**mrpl-51 Large ribosomal subunit protein mL51, Caenorhabditis elegans**

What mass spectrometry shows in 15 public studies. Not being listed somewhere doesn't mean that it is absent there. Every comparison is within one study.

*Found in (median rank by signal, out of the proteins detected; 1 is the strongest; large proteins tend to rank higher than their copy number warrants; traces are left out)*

L4 larva [#2000 of 6000 (1 study)]
whole organism [#1800 of 4100 (4 studies, 1300 to 2300)]
whole body [#2000 of 5200 (5 studies, 2000 to 2800)]
gonad [#1500 of 2500 (1 study)]
young adult [#2200 of 4900 (1 study)]
whole animal [#2500 of 5000 (3 studies, 1900 to 3100)]

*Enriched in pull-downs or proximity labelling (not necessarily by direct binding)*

UV-crosslinked vs non-crosslinked oligo(dT) capture, wild type [oligo(dT) pull-downs from young adult wild-type Caenorhabditis elegans worms]: quantified only in WT crosslinked (n=2)